Protein abundance in the immortalised human hepatocyte line PH5CH [1-242 of 8229]

PH5CH is a human hepatocyte line immortalised with SV40 large T antigen and considered non-neoplastic. Untreated cells grown in standard medium were lysed whole and profiled by label-free data-independent mass spectrometry, with protein amounts estimated by iBAQ.

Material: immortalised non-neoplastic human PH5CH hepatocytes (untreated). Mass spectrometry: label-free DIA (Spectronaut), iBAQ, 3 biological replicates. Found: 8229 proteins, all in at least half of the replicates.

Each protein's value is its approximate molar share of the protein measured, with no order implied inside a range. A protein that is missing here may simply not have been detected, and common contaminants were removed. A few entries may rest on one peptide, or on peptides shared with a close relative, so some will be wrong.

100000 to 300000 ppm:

| Gene | Accession | Name |
| --- | --- | --- |
| H4C1 | P62805 | Histone H4 |

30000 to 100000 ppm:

| Gene name | Protein id | Name |
| --- | --- | --- |
| ACTB | P60709 | Actin, cytoplasmic 1 |
| H3C15 | Q71DI3 | Histone H3.2 |

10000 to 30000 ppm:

| Symbol | Protein id | Name |
| --- | --- | --- |
| EEF1A1 | P68104 | Elongation factor 1-alpha 1 |
| H1-4 | P10412 | Histone H1.4 |
| PFN1 | P07737 | Profilin-1 |
| TUBB4B | P68371 | Tubulin beta-4B chain |

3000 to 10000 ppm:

| Gene | Accession | Protein name |
| --- | --- | --- |
| ALDOA | P04075 | Fructose-bisphosphate aldolase A |
| ANXA2 | P07355 | Annexin A2 |
| CFL1 | P23528 | Cofilin-1 |
| ENO1 | P06733 | Alpha-enolase |
| GAPDH | P04406 | Glyceraldehyde-3-phosphate dehydrogenase |
| H1-5 | P16401 | Histone H1.5 |
| HNRNPA2B1 | P22626 | Heterogeneous nuclear ribonucleoproteins A2/B1 |
| HSP90AB1 | P08238 | Heat shock protein HSP 90-beta |
| HSPA8 | P11142 | Heat shock cognate 71 kDa protein |
| HSPB1 | P04792 | Heat shock protein beta-1 |
| HSPD1 | P10809 | 60 kDa heat shock protein, mitochondrial |
| HSPE1 | P61604 | 10 kDa heat shock protein, mitochondrial |
| KRT18 | P05783 | Keratin, type I cytoskeletal 18 |
| KRT8 | P05787 | Keratin, type II cytoskeletal 8 |
| LDHA | P00338 | L-lactate dehydrogenase A chain |
| NME2 | P22392 | Nucleoside diphosphate kinase B |
| NPM1 | P06748 | Nucleophosmin |
| PKM | P14618 | Pyruvate kinase PKM |
| PPIA | P62937 | Peptidyl-prolyl cis-trans isomerase A |
| PRDX1 | Q06830 | Peroxiredoxin-1 |
| PTMA | P06454 | Prothymosin alpha |
| RPL13 | P26373 | Large ribosomal subunit protein eL13 |
| RPL27 | P61353 | Large ribosomal subunit protein eL27 |
| RPL36 | Q9Y3U8 | Large ribosomal subunit protein eL36 |
| RPLP2 | P05387 | Large ribosomal subunit protein P2 |
| RPS14 | P62263 | Small ribosomal subunit protein uS11 |
| RPS18 | P62269 | Small ribosomal subunit protein uS13 |
| RPS25 | P62851 | Small ribosomal subunit protein eS25 |
| RPS28 | P62857 | Small ribosomal subunit protein eS28 |
| TAGLN2 | P37802 | Transgelin-2 |
| TUBA1B | P68363 | Tubulin alpha-1B chain |
| TUBB | P07437 | Tubulin beta chain |
| VIM | P08670 | Vimentin |
| YWHAB | P31946 | 14-3-3 protein beta/alpha |
| YWHAZ | P63104 | 14-3-3 protein zeta/delta |

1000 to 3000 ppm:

| Gene name | Protein id | Protein |
| --- | --- | --- |
| ACTA2 | P62736 | Actin, aortic smooth muscle |
| ANXA5 | P08758 | Annexin A5 |
| ARHGDIA | P52565 | Rho GDP-dissociation inhibitor 1 |
| ATP5F1A | P25705 | ATP synthase F(1) complex subunit alpha, mitochondrial |
| ATP5F1B | P06576 | ATP synthase F(1) complex subunit beta, mitochondrial |
| CALR | P27797 | Calreticulin |
| CLIC1 | O00299 | Chloride intracellular channel protein 1 |
| EEF1B2 | P24534 | Elongation factor 1-beta |
| EEF1D | P29692 | Elongation factor 1-delta |
| EEF1G | P26641 | Elongation factor 1-gamma |
| EEF2 | P13639 | Elongation factor 2 |
| EIF4A1 | P60842 | Eukaryotic initiation factor 4A-I |
| EIF5A | P63241 | Eukaryotic translation initiation factor 5A-1 |
| ENO2 | P09104 | Gamma-enolase |
| FKBP1A | P62942 | Peptidyl-prolyl cis-trans isomerase FKBP1A |
| FUS | P35637 | RNA-binding protein FUS |
| GSTP1 | P09211 | Glutathione S-transferase P |
| H2AC20 | Q16777 | Histone H2A type 2-C |
| HMGB1 | P09429 | High mobility group protein B1 |
| HNRNPA1 | P09651 | Heterogeneous nuclear ribonucleoprotein A1 |
| HNRNPC | P07910 | Heterogeneous nuclear ribonucleoproteins C1/C2 |
| HNRNPD | Q14103 | Heterogeneous nuclear ribonucleoprotein D0 |
| HNRNPH1 | P31943 | Heterogeneous nuclear ribonucleoprotein H |
| HNRNPK | P61978 | Heterogeneous nuclear ribonucleoprotein K |
| HNRNPU | Q00839 | Heterogeneous nuclear ribonucleoprotein U |
| HSP90AA1 | P07900 | Heat shock protein HSP 90-alpha |
| HSPA2 | P54652 | Heat shock-related 70 kDa protein 2 |
| HSPA5 | P11021 | Endoplasmic reticulum chaperone BiP |
| HSPA6 | P17066 | Heat shock 70 kDa protein 6 |
| HSPA9 | P38646 | Stress-70 protein, mitochondrial |
| KRT7 | P08729 | Keratin, type II cytoskeletal 7 |
| LASP1 | Q14847 | LIM and SH3 domain protein 1 |
| LDHB | P07195 | L-lactate dehydrogenase B chain |
| LGALS1 | P09382 | Galectin-1 |
| LMNA | P02545 | Prelamin-A/C |
| MDH2 | P40926 | Malate dehydrogenase, mitochondrial |
| MIF | P14174 | Macrophage migration inhibitory factor |
| MYL6 | P60660 | Myosin light polypeptide 6 |
| NCL | P19338 | Nucleolin |
| NONO | Q15233 | Non-POU domain-containing octamer-binding protein |
| PCNA | P12004 | Proliferating cell nuclear antigen |
| PDIA3 | P30101 | Protein disulfide-isomerase A3 |
| PGAM1 | P18669 | Phosphoglycerate mutase 1 |
| PGK1 | P00558 | Phosphoglycerate kinase 1 |
| PLA2G12B | Q9BX93 | Group XIIB secretory phospholipase A2-like protein |
| POTEI | P0CG38 | POTE ankyrin domain family member I |
| PPIB | P23284 | Peptidyl-prolyl cis-trans isomerase B |
| PRDX6 | P30041 | Peroxiredoxin-6 |
| RACK1 | P63244 | Small ribosomal subunit protein RACK1 |
| RAN | P62826 | GTP-binding nuclear protein Ran |
| RDX | P35241 | Radixin |
| RPL10A | P62906 | Large ribosomal subunit protein uL1 |
| RPL11 | P62913 | Large ribosomal subunit protein uL5 |
| RPL12 | P30050 | Large ribosomal subunit protein uL11 |
| RPL13A | P40429 | Large ribosomal subunit protein uL13 |
| RPL14 | P50914 | Large ribosomal subunit protein eL14 |
| RPL15 | P61313 | Large ribosomal subunit protein eL15 |
| RPL17 | P18621 | Large ribosomal subunit protein uL22 |
| RPL18 | Q07020 | Large ribosomal subunit protein eL18 |
| RPL21 | P46778 | Large ribosomal subunit protein eL21 |
| RPL22 | P35268 | Large ribosomal subunit protein eL22 |
| RPL23 | P62829 | Large ribosomal subunit protein uL14 |
| RPL23A | P62750 | Large ribosomal subunit protein uL23 |
| RPL24 | P83731 | Large ribosomal subunit protein eL24 |
| RPL26 | P61254 | Large ribosomal subunit protein uL24 |
| RPL27A | P46776 | Large ribosomal subunit protein uL15 |
| RPL29 | P47914 | Large ribosomal subunit protein eL29 |
| RPL31 | P62899 | Large ribosomal subunit protein eL31 |
| RPL34 | P49207 | Large ribosomal subunit protein eL34 |
| RPL35 | P42766 | Large ribosomal subunit protein uL29 |
| RPL35A | P18077 | Large ribosomal subunit protein eL33 |
| RPL38 | P63173 | Large ribosomal subunit protein eL38 |
| RPL4 | P36578 | Large ribosomal subunit protein uL4 |
| RPL5 | P46777 | Large ribosomal subunit protein uL18 |
| RPL6 | Q02878 | Large ribosomal subunit protein eL6 |
| RPL7 | P18124 | Large ribosomal subunit protein uL30 |
| RPL7A | P62424 | Large ribosomal subunit protein eL8 |
| RPL8 | P62917 | Large ribosomal subunit protein uL2 |
| RPLP0 | P05388 | Large ribosomal subunit protein uL10 |
| RPLP1 | P05386 | Large ribosomal subunit protein P1 |
| RPS10 | P46783 | Small ribosomal subunit protein eS10 |
| RPS11 | P62280 | Small ribosomal subunit protein uS17 |
| RPS13 | P62277 | Small ribosomal subunit protein uS15 |
| RPS15A | P62244 | Small ribosomal subunit protein uS8 |
| RPS16 | P62249 | Small ribosomal subunit protein uS9 |
| RPS17 | P08708 | Small ribosomal subunit protein eS17 |
| RPS19 | P39019 | Small ribosomal subunit protein eS19 |
| RPS2 | P15880 | Small ribosomal subunit protein uS5 |
| RPS20 | P60866 | Small ribosomal subunit protein uS10 |
| RPS21 | P63220 | Small ribosomal subunit protein eS21 |
| RPS27L | Q71UM5 | Ribosomal protein eS27-like |
| RPS3 | P23396 | Small ribosomal subunit protein uS3 |
| RPS3A | P61247 | Small ribosomal subunit protein eS1 |
| RPS4X | P62701 | Small ribosomal subunit protein eS4, X isoform |
| RPS6 | P62753 | Small ribosomal subunit protein eS6 |
| RPS7 | P62081 | Small ribosomal subunit protein eS7 |
| RPS8 | P62241 | Small ribosomal subunit protein eS8 |
| RPS9 | P46781 | Small ribosomal subunit protein uS4 |
| RPSA | P08865 | Small ribosomal subunit protein uS2 |
| S100A6 | P06703 | Protein S100-A6 |
| SET | Q01105 | Protein SET |
| SLC25A5 | P05141 | ADP/ATP translocase 2 |
| SNRPD3 | P62318 | Small nuclear ribonucleoprotein Sm D3 |
| SRSF2 | Q01130 | Serine/arginine-rich splicing factor 2 |
| SRSF3 | P84103 | Serine/arginine-rich splicing factor 3 |
| STIP1 | P31948 | Stress-induced-phosphoprotein 1 |
| STMN1 | P16949 | Stathmin |
| SUB1 | P53999 | Activated RNA polymerase II transcriptional coactivator p15 |
| SUMO2 | P61956 | Small ubiquitin-related modifier 2 |
| TKT | P29401 | Transketolase |
| TMSB4X | P62328 | Thymosin beta-4 |
| TPI1 | P60174 | Triosephosphate isomerase |
| TPM4 | P67936 | Tropomyosin alpha-4 chain |
| TPT1 | P13693 | Translationally-controlled tumor protein |
| TUBB2A | Q13885 | Tubulin beta-2A chain |
| UCHL1 | P09936 | Ubiquitin carboxyl-terminal hydrolase isozyme L1 |
| YWHAE | P62258 | 14-3-3 protein epsilon |

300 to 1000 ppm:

| Gene | Accession | Protein name |
| --- | --- | --- |
| ACTBL2 | Q562R1 | Beta-actin-like protein 2 |
| ACTN1 | P12814 | Alpha-actinin-1 |
| AGR2 | O95994 | Anterior gradient protein 2 homolog |
| AHCY | P23526 | Adenosylhomocysteinase |
| ANP32B | Q92688 | Acidic leucine-rich nuclear phosphoprotein 32 family member B |
| ARF3 | P61204 | ADP-ribosylation factor 3 |
| ARPC4 | P59998 | Actin-related protein 2/3 complex subunit 4 |
| CACYBP | Q9HB71 | Calcyclin-binding protein |
| CAPZA1 | P52907 | F-actin-capping protein subunit alpha-1 |
| CBX3 | Q13185 | Chromobox protein homolog 3 |
| CCT2 | P78371 | T-complex protein 1 subunit beta |
| CCT3 | P49368 | T-complex protein 1 subunit gamma |
| CCT4 | P50991 | T-complex protein 1 subunit delta |
| CCT6A | P40227 | T-complex protein 1 subunit zeta |
| CCT8 | P50990 | T-complex protein 1 subunit theta |
| COTL1 | Q14019 | Coactosin-like protein |
| CYCS | P99999 | Cytochrome c |
| DDX39B | Q13838 | Spliceosome RNA helicase DDX39B |
| DDX5 | P17844 | Probable ATP-dependent RNA helicase DDX5 |
| ERP29 | P30040 | Endoplasmic reticulum resident protein 29 |
| FAU | P62861 | Ubiquitin-like FUBI-ribosomal protein eS30 fusion protein |
| FLNA | P21333 | Filamin-A |
| GLO1 | Q04760 | Lactoylglutathione lyase |
| H1-2 | P16403 | Histone H1.2 |
| H3-7 | Q5TEC6 | Histone H3-7 |
| HMGB2 | P26583 | High mobility group protein B2 |
| HMGB3 | O15347 | High mobility group protein B3 |
| HNRNPM | P52272 | Heterogeneous nuclear ribonucleoprotein M |
| HSP90B1 | P14625 | Endoplasmin |
| JPT2 | Q9H910 | Jupiter microtubule associated homolog 2 |
| KRT19 | P08727 | Keratin, type I cytoskeletal 19 |
| LRRC59 | Q96AG4 | Leucine-rich repeat-containing protein 59 |
| MYH9 | P35579 | Myosin-9 |
| MYL6B | P14649 | Myosin light chain 6B |
| NAP1L1 | P55209 | Nucleosome assembly protein 1-like 1 |
| P4HB | P07237 | Protein disulfide-isomerase |
| PA2G4 | Q9UQ80 | Proliferation-associated protein 2G4 |
| PABPC1 | P11940 | Polyadenylate-binding protein 1 |
| PARK7 | Q99497 | Parkinson disease protein 7 |
| PCBD1 | P61457 | Pterin-4-alpha-carbinolamine dehydratase |
| PCBP2 | Q15366 | Poly(rC)-binding protein 2 |
| PDLIM1 | O00151 | PDZ and LIM domain protein 1 |
| PEBP1 | P30086 | Phosphatidylethanolamine-binding protein 1 |
| PHB1 | P35232 | Prohibitin 1 |
| PHB2 | Q99623 | Prohibitin-2 |
| PRDX3 | P30048 | Thioredoxin-dependent peroxide reductase, mitochondrial |
| PRDX5 | P30044 | Peroxiredoxin-5, mitochondrial |
| PSMA7 | O14818 | Proteasome subunit alpha type-7 |
| RAB11A | P62491 | Ras-related protein Rab-11A |
| RAB1B | Q9H0U4 | Ras-related protein Rab-1B |
| RAB7A | P51149 | Ras-related protein Rab-7a |
| RAC1 | P63000 | Ras-related C3 botulinum toxin substrate 1 |
| RHOA | P61586 | Transforming protein RhoA |
| RPL10 | P27635 | Large ribosomal subunit protein uL16 |
| RPL19 | P84098 | Large ribosomal subunit protein eL19 |
| RPL28 | P46779 | Large ribosomal subunit protein eL28 |
| RPL3 | P39023 | Large ribosomal subunit protein uL3 |
| RPL30 | P62888 | Large ribosomal subunit protein eL30 |
| RPL9 | P32969 | Large ribosomal subunit protein uL6 |
| RPS12 | P25398 | Small ribosomal subunit protein eS12 |
| RPS23 | P62266 | Small ribosomal subunit protein uS12 |
| RPS24 | P62847 | Small ribosomal subunit protein eS24 |
| RPS26 | P62854 | Small ribosomal subunit protein eS26 |
| RPS29 | P62273 | Small ribosomal subunit protein uS14 |
| RPS5 | P46782 | Small ribosomal subunit protein uS7 |
| SH3BGRL3 | Q9H299 | SH3 domain-binding glutamic acid-rich-like protein 3 |
| SNRPD2 | P62316 | Small nuclear ribonucleoprotein Sm D2 |
| SNRPE | P62304 | Small nuclear ribonucleoprotein E |
| SRSF1 | Q07955 | Serine/arginine-rich splicing factor 1 |
| SRSF7 | Q16629 | Serine/arginine-rich splicing factor 7 |
| SSBP1 | Q04837 | Single-stranded DNA-binding protein, mitochondrial |
| ST13 | P50502 | Hsc70-interacting protein |
| TMSB10 | P63313 | Thymosin beta-10 |
| TPM1 | P09493 | Tropomyosin alpha-1 chain |
| TXN | P10599 | Thioredoxin |
| UBE2N | P61088 | Ubiquitin-conjugating enzyme E2 N |
| UBE2V1 | Q13404 | Ubiquitin-conjugating enzyme E2 variant 1 |
| VCP | P55072 | Transitional endoplasmic reticulum ATPase |
| VDAC2 | P45880 | Non-selective voltage-gated ion channel VDAC2 |
| XPNPEP3 | Q9NQH7 | Xaa-Pro aminopeptidase 3 |
| XRCC6 | P12956 | X-ray repair cross-complementing protein 6 |
| YBX1 | P67809 | Y-box-binding protein 1 |
| YWHAG | P61981 | 14-3-3 protein gamma |

The most abundant proteins are histones, actin, tubulins, translation factors, ribosomal proteins and glycolytic enzymes, typical of a dividing cultured line. The hepatocyte keratins KRT8 and KRT18 are present together with vimentin. Classic liver plasma-protein and metabolic enzymes are not among the top ranks.